**Macaca mulatta PDYN Proenkephalin-B**

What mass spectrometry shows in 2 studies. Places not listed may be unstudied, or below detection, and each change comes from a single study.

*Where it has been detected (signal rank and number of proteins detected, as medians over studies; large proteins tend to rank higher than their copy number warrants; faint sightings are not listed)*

* cerebrospinal fluid | no. 330 of 750 (1 study)
* hypothalamus | no. 2600 of 6100 (1 study)
* hippocampus | no. 3400 of 5800 (1 study)
* supramarginal gyrus | no. 4300 of 6200 (1 study)